**rpl6 Large ribosomal subunit protein uL6c in Phaeodactylum tricornutum**

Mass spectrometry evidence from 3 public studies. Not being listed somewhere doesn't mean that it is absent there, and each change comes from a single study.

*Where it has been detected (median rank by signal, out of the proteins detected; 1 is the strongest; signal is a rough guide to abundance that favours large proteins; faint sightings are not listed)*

cultured cells; #510 of 3800 (3 studies, 470 to 1100)
cultured cells (Phaeodactylum tricornutum with Rhodophyticola sp.); #1200 of 4600 (1 study)
cultured cells (Phaeodactylum tricornutum with Marinobacter sp.); #1200 of 4300 (1 study)

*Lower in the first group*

cultured Phaeodactylum tricornutum cells | nitrogen starvation (no nitrate) vs nitrogen-rich medium, 7 days | 2.5× (n=3)